**LGALS9, Galectin in Sus scrofa [A0A287AMM9]**

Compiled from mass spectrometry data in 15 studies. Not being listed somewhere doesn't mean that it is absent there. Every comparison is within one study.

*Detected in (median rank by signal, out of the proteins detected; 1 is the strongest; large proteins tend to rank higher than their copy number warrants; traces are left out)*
- pancreatic ductal organoids | no. 1200 of 8300 (1 study)
- lung | no. 940 of 4600 (1 study)
- liver | no. 1100 of 5600 (1 study)
- pancreas | no. 1300 of 6500 (2 studies, 1200 to 1500)
- glomerulus | no. 680 of 1400 (1 study)
- lung | no. 1500 of 6100 (1 study)
- proximal colon | no. 1100 of 3500 (1 study)
- jejunum (Sus scrofa domesticus with Porcine epidemic diarrhea virus) | no. 730 of 1300 (1 study)
- cecum | no. 1200 of 3500 (1 study)
- stomach pylorus | no. 1300 of 3000 (1 study)
- jejunum | no. 850 of 1300 (1 study)
- stomach fundus | no. 1300 of 2400 (1 study)
- lung lower lobe | no. 1600 of 3200 (1 study)
- endometrium | no. 2000 of 5100 (1 study)
- distal colon | no. 1900 of 3200 (1 study)
- right atrium | no. 3300 of 5200 (1 study)

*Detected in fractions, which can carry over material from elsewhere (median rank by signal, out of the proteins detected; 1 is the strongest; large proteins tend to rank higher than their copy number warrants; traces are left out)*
- seminal plasma, extracellular vesicles | no. 490 of 1800 (1 study)
- gastric parietal cells, tubulovesicles | no. 710 of 2400 (1 study)

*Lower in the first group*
- 240 days vs 60 days of age, in backfat of Ningxiang barrow pigs: 1.7× (n=3)